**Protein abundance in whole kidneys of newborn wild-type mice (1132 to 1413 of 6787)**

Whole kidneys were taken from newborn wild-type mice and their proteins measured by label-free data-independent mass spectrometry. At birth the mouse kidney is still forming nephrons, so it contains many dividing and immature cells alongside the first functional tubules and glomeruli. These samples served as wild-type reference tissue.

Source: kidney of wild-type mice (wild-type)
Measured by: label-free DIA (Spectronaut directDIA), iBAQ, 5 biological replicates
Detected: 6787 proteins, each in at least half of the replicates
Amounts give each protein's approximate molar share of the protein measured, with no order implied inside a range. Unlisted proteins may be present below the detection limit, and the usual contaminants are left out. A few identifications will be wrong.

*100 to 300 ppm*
{"symbol": "Acin1", "protein_name": "Apoptotic chromatin condensation inducer in the nucleus"}
{"symbol": "Amn", "protein_name": "Protein amnionless"}
{"symbol": "Ap2a1", "protein_name": "AP-2 complex subunit alpha-1"}
{"symbol": "Aprt", "protein_name": "Adenine phosphoribosyltransferase"}
{"symbol": "Arf4", "protein_name": "ADP-ribosylation factor 4"}
{"symbol": "Arfip1", "protein_name": "Arfaptin-1"}
{"symbol": "Arl8b", "protein_name": "ADP-ribosylation factor-like protein 8B"}
{"symbol": "Arpin", "protein_name": "Arpin"}
{"symbol": "Arrb1", "protein_name": "Beta-arrestin-1"}
{"symbol": "Aspscr1", "protein_name": "Tether containing UBX domain for GLUT4"}
{"symbol": "Cavin1", "protein_name": "Caveolae-associated protein 1"}
{"symbol": "Ccar2", "protein_name": "Cell cycle and apoptosis regulator protein 2"}
{"symbol": "Cd2ap", "protein_name": "CD2-associated protein"}
{"symbol": "Cdc26", "protein_name": "Anaphase-promoting complex subunit CDC26"}
{"symbol": "Cdc5l", "protein_name": "Cell division cycle 5-like protein"}
{"symbol": "Coa3", "protein_name": "Cytochrome c oxidase assembly factor 3 homolog, mitochondrial"}
{"symbol": "Cops7b", "protein_name": "COP9 signalosome complex subunit 7b"}
{"symbol": "Csnk2b", "protein_name": "Casein kinase II subunit beta"}
{"symbol": "Ctbp1", "protein_name": "C-terminal binding protein 1"}
{"symbol": "Dbt", "protein_name": "Lipoamide acyltransferase component of branched-chain alpha-keto acid dehydrogenase complex, mitochondrial"}
{"symbol": "Dctn1", "protein_name": "Dynactin subunit 1"}
{"symbol": "Dctn3", "protein_name": "Dynactin subunit 3"}
{"symbol": "Ddhd2", "protein_name": "Triacylglycerol hydrolase DDHD2"}
{"symbol": "Dnmt3a", "protein_name": "DNA (cytosine-5)-methyltransferase 3A"}
{"symbol": "Dpm1", "protein_name": "Dolichol-phosphate mannosyltransferase subunit 1"}
{"symbol": "Drg1", "protein_name": "Developmentally-regulated GTP-binding protein 1"}
{"symbol": "Drg2", "protein_name": "Developmentally-regulated GTP-binding protein 2"}
{"symbol": "Eif3d", "protein_name": "Eukaryotic translation initiation factor 3 subunit D"}
{"symbol": "Eif3g", "protein_name": "Eukaryotic translation initiation factor 3 subunit G"}
{"symbol": "Eif4g2", "protein_name": "Eukaryotic translation initiation factor 4, gamma 2"}
{"symbol": "Eif5b", "protein_name": "Eukaryotic translation initiation factor 5B"}
{"symbol": "Fen1", "protein_name": "Flap endonuclease 1"}
{"symbol": "Fnta", "protein_name": "Protein farnesyltransferase/geranylgeranyltransferase type-1 subunit alpha"}
{"symbol": "G6pdx", "protein_name": "Glucose-6-phosphate 1-dehydrogenase X"}
{"symbol": "Get3", "protein_name": "ATPase GET3"}
{"symbol": "Gimap4", "protein_name": "GTPase IMAP family member 4"}
{"symbol": "Gm20441", "protein_name": "Predicted gene 20441"}
{"symbol": "Gnaq", "protein_name": "Guanine nucleotide-binding protein G(q) subunit alpha"}
{"symbol": "Grb2", "protein_name": "Growth factor receptor-bound protein 2"}
{"symbol": "Hao2", "protein_name": "2-Hydroxyacid oxidase 2"}
{"symbol": "Hnrnpa0", "protein_name": "Heterogeneous nuclear ribonucleoprotein A0"}
{"symbol": "Hnrnph3", "protein_name": "Heterogeneous nuclear ribonucleoprotein H3"}
{"symbol": "Hsd11b2", "protein_name": "11-beta-hydroxysteroid dehydrogenase type 2"}
{"symbol": "Iars1", "protein_name": "Isoleucine--tRNA ligase, cytoplasmic"}
{"symbol": "Igf2bp2", "protein_name": "Insulin-like growth factor 2 mRNA-binding protein 2"}
{"symbol": "Ilk", "protein_name": "Scaffold protein ILK"}
{"symbol": "Impa1", "protein_name": "Inositol-1-monophosphatase"}
{"symbol": "Impa2", "protein_name": "Inositol monophosphatase 2"}
{"symbol": "Ing4", "protein_name": "Inhibitor of growth protein 4"}
{"symbol": "Ipo4", "protein_name": "Importin-4"}
{"symbol": "Khdrbs1", "protein_name": "KH domain-containing, RNA-binding, signal transduction-associated protein 1"}
{"symbol": "Lima1", "protein_name": "LIM domain and actin-binding protein 1"}
{"symbol": "Lonp1", "protein_name": "Lon protease homolog, mitochondrial"}
{"symbol": "Lsm8", "protein_name": "U6 snRNA-associated Sm-like protein LSm8"}
{"symbol": "Maged2", "protein_name": "MAGE family member D2"}
{"symbol": "Maoa", "protein_name": "Amine oxidase [flavin-containing] A"}
{"symbol": "Mapk3", "protein_name": "Mitogen-activated protein kinase 3"}
{"symbol": "Mogs", "protein_name": "Mannosyl-oligosaccharide glucosidase"}
{"symbol": "Mrpl38", "protein_name": "Large ribosomal subunit protein mL38"}
{"symbol": "Mrpl46", "protein_name": "Large ribosomal subunit protein mL46"}
{"symbol": "Mrps34", "protein_name": "Small ribosomal subunit protein mS34"}
{"symbol": "Mrps6", "protein_name": "Small ribosomal subunit protein bS6m"}
{"symbol": "Mrto4", "protein_name": "mRNA turnover protein 4 homolog"}
{"symbol": "Mtnd1", "protein_name": "NADH-ubiquinone oxidoreductase chain 1"}
{"symbol": "Mtpn", "protein_name": "Myotrophin"}
{"symbol": "Naa15", "protein_name": "N(alpha)-acetyltransferase 15, NatA auxiliary subunit"}
{"symbol": "Nampt", "protein_name": "Nicotinamide phosphoribosyltransferase"}
{"symbol": "Ncam1", "protein_name": "Neural cell adhesion molecule 1"}
{"symbol": "Ncoa5", "protein_name": "Nuclear receptor coactivator 5"}
{"symbol": "Ndufb11", "protein_name": "NADH dehydrogenase [ubiquinone] 1 beta subcomplex subunit 11, mitochondrial"}
{"symbol": "Ndufb6", "protein_name": "NADH dehydrogenase [ubiquinone] 1 beta subcomplex subunit 6"}
{"symbol": "Nid2", "protein_name": "Nidogen-2"}
{"symbol": "Nsf", "protein_name": "Vesicle-fusing ATPase"}
{"symbol": "Nt5c3b", "protein_name": "7-methylguanosine phosphate-specific 5'-nucleotidase"}
{"symbol": "Nudt19", "protein_name": "Acyl-coenzyme A diphosphatase NUDT19"}
{"symbol": "Pccb", "protein_name": "Propionyl-CoA carboxylase beta chain, mitochondrial"}
{"symbol": "Pdcd4", "protein_name": "Programmed cell death protein 4"}
{"symbol": "Pdcd6ip", "protein_name": "Programmed cell death 6-interacting protein"}
{"symbol": "Pea15", "protein_name": "Astrocytic phosphoprotein PEA-15"}
{"symbol": "Pepd", "protein_name": "Xaa-Pro dipeptidase"}
{"symbol": "Pfas", "protein_name": "Phosphoribosylformylglycinamidine synthase"}
{"symbol": "Pgam2", "protein_name": "Phosphoglycerate mutase 2"}
{"symbol": "Pgm2", "protein_name": "Phosphopentomutase"}
{"symbol": "Pin4", "protein_name": "Peptidyl-prolyl cis-trans isomerase NIMA-interacting 4"}
{"symbol": "Pitpnb", "protein_name": "Phosphatidylinositol transfer protein beta isoform"}
{"symbol": "Poldip2", "protein_name": "Polymerase delta-interacting protein 2"}
{"symbol": "Polr2e", "protein_name": "DNA-directed RNA polymerases I, II, and III subunit RPABC1"}
{"symbol": "Ppm1a", "protein_name": "Protein phosphatase 1A"}
{"symbol": "Ppp1r2", "protein_name": "Protein phosphatase inhibitor 2"}
{"symbol": "Pqbp1", "protein_name": "Polyglutamine-binding protein 1"}
{"symbol": "Prkag1", "protein_name": "5'-AMP-activated protein kinase subunit gamma-1"}
{"symbol": "Prkra", "protein_name": "Interferon-inducible double-stranded RNA-dependent protein kinase activator A"}
{"symbol": "Prpf31", "protein_name": "U4/U6 small nuclear ribonucleoprotein Prp31"}
{"symbol": "Psmd5", "protein_name": "26S proteasome non-ATPase regulatory subunit 5"}
{"symbol": "Rab5a", "protein_name": "Ras-related protein Rab-5A"}
{"symbol": "Rab6a", "protein_name": "Ras-related protein Rab-6A"}
{"symbol": "Rbm17", "protein_name": "Splicing factor 45"}
{"symbol": "Rpa2", "protein_name": "Replication protein A 32 kDa subunit"}
{"symbol": "S100a8", "protein_name": "Protein S100-A8"}
{"symbol": "Scfd1", "protein_name": "Sec1 family domain-containing protein 1"}
{"symbol": "Sec23b", "protein_name": "Protein transport protein Sec23B"}
{"symbol": "Sec31a", "protein_name": "Protein transport protein Sec31A"}
{"symbol": "Selenot", "protein_name": "Thioredoxin reductase-like selenoprotein T"}
{"symbol": "Sephs1", "protein_name": "Selenide, water dikinase 1"}
{"symbol": "Serpinb6", "protein_name": "Serpin B6"}
{"symbol": "Sf3a1", "protein_name": "Splicing factor 3A subunit 1"}
{"symbol": "Sfn", "protein_name": "14-3-3 protein sigma"}
{"symbol": "Smc1a", "protein_name": "Structural maintenance of chromosomes protein 1A"}
{"symbol": "Smc3", "protein_name": "Structural maintenance of chromosomes protein 3"}
{"symbol": "Srp72", "protein_name": "Signal recognition particle subunit SRP72"}
{"symbol": "Srrt", "protein_name": "Serrate RNA effector molecule homolog"}
{"symbol": "Sugt1", "protein_name": "Protein SGT1 homolog"}
{"symbol": "Tax1bp3", "protein_name": "Tax1-binding protein 3"}
{"symbol": "Tm9sf2", "protein_name": "Transmembrane 9 superfamily member 2"}
{"symbol": "Tnpo1", "protein_name": "Transportin-1"}
{"symbol": "Tomm20", "protein_name": "Mitochondrial import receptor subunit TOM20 homolog"}
{"symbol": "Top2b", "protein_name": "DNA topoisomerase 2-beta"}
{"symbol": "Tpr", "protein_name": "Nucleoprotein TPR"}
{"symbol": "Txnrd1", "protein_name": "Thioredoxin reductase 1, cytoplasmic"}
{"symbol": "U2surp", "protein_name": "U2 snRNP-associated SURP motif-containing protein"}
{"symbol": "Ube2m", "protein_name": "NEDD8-conjugating enzyme Ubc12"}
{"symbol": "Ublcp1", "protein_name": "Ubiquitin-like domain-containing CTD phosphatase 1"}
{"symbol": "Ubqln2", "protein_name": "Ubiquilin-2"}
{"symbol": "Ufc1", "protein_name": "Ubiquitin-fold modifier-conjugating enzyme 1"}
{"symbol": "Vma22", "protein_name": "Vacuolar ATPase assembly protein VMA22"}
{"symbol": "Ywhag", "protein_name": "14-3-3 protein gamma"}
{"symbol": "Zfp41", "protein_name": "Zinc finger protein 41"}
{"symbol": "Zyx", "protein_name": "Zyxin"}

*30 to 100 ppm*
{"gene_name": "Abce1", "protein_name": "ATP-binding cassette sub-family E member 1"}
{"gene_name": "Abcf2", "protein_name": "ATP-binding cassette sub-family F member 2"}
{"gene_name": "Adss2", "protein_name": "Adenylosuccinate synthetase isozyme 2"}
{"gene_name": "Agpat3", "protein_name": "1-acyl-sn-glycerol-3-phosphate acyltransferase gamma"}
{"gene_name": "Ahnak", "protein_name": "AHNAK nucleoprotein (desmoyokin)"}
{"gene_name": "Ahsg", "protein_name": "Alpha-2-HS-glycoprotein"}
{"gene_name": "Akr7a2", "protein_name": "Aflatoxin B1 aldehyde reductase member 2"}
{"gene_name": "Amacr", "protein_name": "Alpha-methylacyl-CoA racemase"}
{"gene_name": "Ap1m1", "protein_name": "AP-1 complex subunit mu-1"}
{"gene_name": "Ap1s1", "protein_name": "AP-1 complex subunit sigma-1A"}
{"gene_name": "Ap3d1", "protein_name": "AP-3 complex subunit delta-1"}
{"gene_name": "Apool", "protein_name": "MICOS complex subunit Mic27"}
{"gene_name": "Arf6", "protein_name": "ADP-ribosylation factor 6"}
{"gene_name": "Arfgap2", "protein_name": "ADP-ribosylation factor GTPase-activating protein 2"}
{"gene_name": "Arpc1a", "protein_name": "Actin-related protein 2/3 complex subunit 1A"}
{"gene_name": "Atl3", "protein_name": "Atlastin-3"}
{"gene_name": "Bcam", "protein_name": "Basal cell adhesion molecule"}
{"gene_name": "Bcap31", "protein_name": "B-cell receptor-associated protein 31"}
{"gene_name": "Bloc1s2", "protein_name": "Biogenesis of lysosome-related organelles complex 1 subunit 2"}
{"gene_name": "Bzw2", "protein_name": "eIF5-mimic protein 1"}
{"gene_name": "Casp6", "protein_name": "Caspase-6"}
{"gene_name": "Cbfb", "protein_name": "Core-binding factor subunit beta"}
{"gene_name": "Ccdc6", "protein_name": "Coiled-coil domain-containing protein 6"}
{"gene_name": "Cd2bp2", "protein_name": "CD2 antigen cytoplasmic tail-binding protein 2"}
{"gene_name": "Cdh2", "protein_name": "Cadherin-2"}
{"gene_name": "Cdh5", "protein_name": "Cadherin-5"}
{"gene_name": "Cdkn1b", "protein_name": "Cyclin-dependent kinase inhibitor 1B"}
{"gene_name": "Cfdp1", "protein_name": "Craniofacial development protein 1"}
{"gene_name": "Chdh", "protein_name": "Choline dehydrogenase, mitochondrial"}
{"gene_name": "Chil3", "protein_name": "Chitinase-like protein 3"}
{"gene_name": "Cisd2", "protein_name": "CDGSH iron-sulfur domain-containing protein 2"}
{"gene_name": "Cluh", "protein_name": "Clustered mitochondria protein homolog"}
{"gene_name": "Col5a1", "protein_name": "Collagen alpha-1(V) chain"}
{"gene_name": "Cops8", "protein_name": "COP9 signalosome complex subunit 8"}
{"gene_name": "Copz2", "protein_name": "Coatomer subunit zeta-2"}
{"gene_name": "Cpsf6", "protein_name": "Cleavage and polyadenylation specificity factor subunit 6"}
{"gene_name": "Cpsf7", "protein_name": "Cleavage and polyadenylation specificity factor subunit 7"}
{"gene_name": "Cpt2", "protein_name": "Carnitine O-palmitoyltransferase 2, mitochondrial"}
{"gene_name": "Crabp1", "protein_name": "Cellular retinoic acid-binding protein 1"}
{"gene_name": "Csnk2a2", "protein_name": "Casein kinase II subunit alpha'"}
{"gene_name": "Cyp2s1", "protein_name": "Cytochrome P450 2S1"}
{"gene_name": "Dad1", "protein_name": "Dolichyl-diphosphooligosaccharide--protein glycosyltransferase subunit DAD1"}
{"gene_name": "Dda1", "protein_name": "DET1- and DDB1-associated protein 1"}
{"gene_name": "Dtd2", "protein_name": "D-aminoacyl-tRNA deacylase 2"}
{"gene_name": "Efhd2", "protein_name": "EF hand domain containing 2"}
{"gene_name": "Eif2b5", "protein_name": "Translation initiation factor eIF2B subunit epsilon"}
{"gene_name": "Elp3", "protein_name": "Elongator complex protein 3"}
{"gene_name": "Eps15l1", "protein_name": "Epidermal growth factor receptor substrate 15-like 1"}
{"gene_name": "Erh", "protein_name": "Enhancer of rudimentary homolog"}
{"gene_name": "Fbp2", "protein_name": "Fructose-1,6-bisphosphatase isozyme 2"}
{"gene_name": "Fmo1", "protein_name": "Flavin-containing monooxygenase 1"}
{"gene_name": "Gcn1", "protein_name": "Stalled ribosome sensor GCN1"}
{"gene_name": "Gipc1", "protein_name": "PDZ domain-containing protein GIPC1"}
{"gene_name": "Glul", "protein_name": "Glutamine synthetase"}
{"gene_name": "Gmfb", "protein_name": "Glia maturation factor beta"}
{"gene_name": "Gosr2", "protein_name": "Golgi SNAP receptor complex member 2"}
{"gene_name": "Hcfc1", "protein_name": "Host cell factor 1"}
{"gene_name": "Hdac1", "protein_name": "Histone deacetylase 1"}
{"gene_name": "Hexim1", "protein_name": "Protein HEXIM1"}
{"gene_name": "Hmox1", "protein_name": "Heme oxygenase 1"}
{"gene_name": "Hsd17b8", "protein_name": "(3R)-3-hydroxyacyl-CoA dehydrogenase"}
{"gene_name": "Hykk", "protein_name": "Hydroxylysine kinase"}
{"gene_name": "Hypk", "protein_name": "Huntingtin-interacting protein K"}
{"gene_name": "Igf2bp3", "protein_name": "Insulin-like growth factor 2 mRNA-binding protein 3"}
{"gene_name": "Ik", "protein_name": "Protein Red"}
{"gene_name": "Lcmt1", "protein_name": "Leucine carboxyl methyltransferase 1"}
{"gene_name": "Lzic", "protein_name": "Protein LZIC"}
{"gene_name": "Map1lc3b", "protein_name": "Microtubule-associated protein 1 light chain 3 beta"}
{"gene_name": "Mapk1", "protein_name": "Mitogen-activated protein kinase 1"}
{"gene_name": "Memo1", "protein_name": "Protein MEMO1"}
{"gene_name": "Mep1b", "protein_name": "Meprin A subunit beta"}
{"gene_name": "Miox", "protein_name": "Inositol oxygenase"}
{"gene_name": "Mmut", "protein_name": "Methylmalonyl-CoA mutase, mitochondrial"}
{"gene_name": "Mob4", "protein_name": "MOB-like protein phocein"}
{"gene_name": "Mrpl11", "protein_name": "Large ribosomal subunit protein uL11m"}
{"gene_name": "Mrpl14", "protein_name": "Large ribosomal subunit protein uL14m"}
{"gene_name": "Mrpl18", "protein_name": "Large ribosomal subunit protein uL18m"}
{"gene_name": "Mrpl45", "protein_name": "Large ribosomal subunit protein mL45"}
{"gene_name": "Mrps16", "protein_name": "Small ribosomal subunit protein bS16m"}
{"gene_name": "Mrps22", "protein_name": "Small ribosomal subunit protein mS22"}
{"gene_name": "Mtch1", "protein_name": "Mitochondrial carrier homolog 1"}
{"gene_name": "Mydgf", "protein_name": "Myeloid-derived growth factor"}
{"gene_name": "Myl12a", "protein_name": "Myosin, light chain 12A, regulatory, non-sarcomeric"}
{"gene_name": "Ndufaf2", "protein_name": "NADH dehydrogenase [ubiquinone] 1 alpha subcomplex assembly factor 2"}
{"gene_name": "Ndufs8", "protein_name": "NADH dehydrogenase [ubiquinone] iron-sulfur protein 8, mitochondrial"}
{"gene_name": "Niban2", "protein_name": "Protein Niban 2"}
{"gene_name": "Nif3l1", "protein_name": "NIF3-like protein 1"}
{"gene_name": "Nipsnap1", "protein_name": "Protein NipSnap homolog 1"}
{"gene_name": "Nsdhl", "protein_name": "Sterol-4-alpha-carboxylate 3-dehydrogenase, decarboxylating"}
{"gene_name": "Nudcd2", "protein_name": "NudC domain-containing protein 2"}
{"gene_name": "Nup50", "protein_name": "Nuclear pore complex protein Nup50"}
{"gene_name": "Ogt", "protein_name": "UDP-N-acetylglucosamine--peptide N-acetylglucosaminyltransferase 110 kDa subunit"}
{"gene_name": "Pbdc1", "protein_name": "Protein PBDC1"}
{"gene_name": "Pck1", "protein_name": "Phosphoenolpyruvate carboxykinase, cytosolic [GTP]"}
{"gene_name": "Pcyox1", "protein_name": "Prenylcysteine oxidase 1"}
{"gene_name": "Pcyt1a", "protein_name": "Choline-phosphate cytidylyltransferase A"}
{"gene_name": "Pef1", "protein_name": "Peflin"}
{"gene_name": "Pitpna", "protein_name": "Phosphatidylinositol transfer protein alpha isoform"}
{"gene_name": "Pla2g4a", "protein_name": "Cytosolic phospholipase A2"}
{"gene_name": "Plaa", "protein_name": "Phospholipase A-2-activating protein"}
{"gene_name": "Plcb3", "protein_name": "1-phosphatidylinositol 4,5-bisphosphate phosphodiesterase beta-3"}
{"gene_name": "Plec", "protein_name": "Plectin"}
{"gene_name": "Polb", "protein_name": "DNA polymerase beta"}
{"gene_name": "Ppih", "protein_name": "Peptidyl-prolyl cis-trans isomerase"}
{"gene_name": "Ppp1r9b", "protein_name": "Neurabin-2"}
{"gene_name": "Prep", "protein_name": "Prolyl endopeptidase"}
{"gene_name": "Prkar1b", "protein_name": "cAMP-dependent protein kinase type I-beta regulatory subunit"}
{"gene_name": "Psmg3", "protein_name": "Proteasome assembly chaperone 3"}
{"gene_name": "Ptp4a2", "protein_name": "Protein tyrosine phosphatase type IVA 2"}
{"gene_name": "Ptpa", "protein_name": "Serine/threonine-protein phosphatase 2A activator"}
{"gene_name": "Pycr3", "protein_name": "Pyrroline-5-carboxylate reductase 3"}
{"gene_name": "Pygb", "protein_name": "Glycogen phosphorylase, brain form"}
{"gene_name": "Pygm", "protein_name": "Glycogen phosphorylase, muscle form"}
{"gene_name": "Pzp", "protein_name": "Pregnancy zone protein"}
{"gene_name": "Rab1b", "protein_name": "Ras-related protein Rab-1B"}
{"gene_name": "Retn", "protein_name": "Resistin"}
{"gene_name": "Rpl37a", "protein_name": "Large ribosomal subunit protein eL43"}
{"gene_name": "RtcA", "protein_name": "RNA 3'-terminal phosphate cyclase"}
{"gene_name": "S100a9", "protein_name": "Protein S100-A9"}
{"gene_name": "Samm50", "protein_name": "Sorting and assembly machinery component 50 homolog"}
{"gene_name": "Sardh", "protein_name": "Sarcosine dehydrogenase, mitochondrial"}
{"gene_name": "Sec61a1", "protein_name": "Protein transport protein Sec61 subunit alpha isoform 1"}
{"gene_name": "Sephs2", "protein_name": "Selenide, water dikinase 2"}
{"gene_name": "Shmt1", "protein_name": "Serine hydroxymethyltransferase, cytosolic"}
{"gene_name": "Slc25a23", "protein_name": "Mitochondrial adenyl nucleotide antiporter SLC25A23"}
{"gene_name": "Slc3a2", "protein_name": "Amino acid transporter heavy chain SLC3A2"}
{"gene_name": "Smarca1", "protein_name": "SWI/SNF-related matrix-associated actin-dependent regulator of chromatin subfamily A member 1"}
{"gene_name": "Smarce1", "protein_name": "SWI/SNF-related matrix-associated actin-dependent regulator of chromatin subfamily E member 1"}
{"gene_name": "Sod2", "protein_name": "Superoxide dismutase [Mn], mitochondrial"}
{"gene_name": "Srsf9", "protein_name": "Serine/arginine-rich splicing factor 9"}
{"gene_name": "Sypl1", "protein_name": "Synaptophysin-like protein 1"}
{"gene_name": "Tcerg1", "protein_name": "Transcription elongation regulator 1"}
{"gene_name": "Tgm2", "protein_name": "Protein-glutamine gamma-glutamyltransferase 2"}
{"gene_name": "Tmem43", "protein_name": "Transmembrane protein 43"}
{"gene_name": "Tmt1b", "protein_name": "Thiol S-methyltransferase TMT1B"}
{"gene_name": "Tomm40", "protein_name": "Mitochondrial import receptor subunit TOM40 homolog"}
{"gene_name": "Trip6", "protein_name": "Thyroid receptor-interacting protein 6"}
{"gene_name": "Tubb6", "protein_name": "Tubulin beta-6 chain"}
{"gene_name": "Tubg1", "protein_name": "Tubulin gamma-1 chain"}
{"gene_name": "Ube2e2", "protein_name": "Ubiquitin-conjugating enzyme E2 E2"}
{"gene_name": "Ubqln1", "protein_name": "Ubiquilin-1"}
{"gene_name": "Ubqln4", "protein_name": "Ubiquilin-4"}
{"gene_name": "Umps", "protein_name": "Uridine 5'-monophosphate synthase"}
{"gene_name": "Upf1", "protein_name": "Regulator of nonsense transcripts 1"}
{"gene_name": "Usp14", "protein_name": "Ubiquitin carboxyl-terminal hydrolase 14"}
{"gene_name": "Usp39", "protein_name": "Ubiquitin carboxyl-terminal hydrolase 39"}
{"gene_name": "Usp7", "protein_name": "Ubiquitin carboxyl-terminal hydrolase 7"}
{"gene_name": "Vamp3", "protein_name": "Vesicle-associated membrane protein 3"}
{"gene_name": "Vps26a", "protein_name": "Vacuolar protein sorting-associated protein 26A"}
{"gene_name": "Vps4b", "protein_name": "Vacuolar protein sorting-associated protein 4B"}
{"gene_name": "Wars1", "protein_name": "Tryptophan--tRNA ligase, cytoplasmic"}
{"gene_name": "Wdr82", "protein_name": "WD repeat-containing protein 82"}
{"gene_name": "Xrn2", "protein_name": "5'-3' exoribonuclease 2"}
{"gene_name": "Ykt6", "protein_name": "Synaptobrevin homolog YKT6"}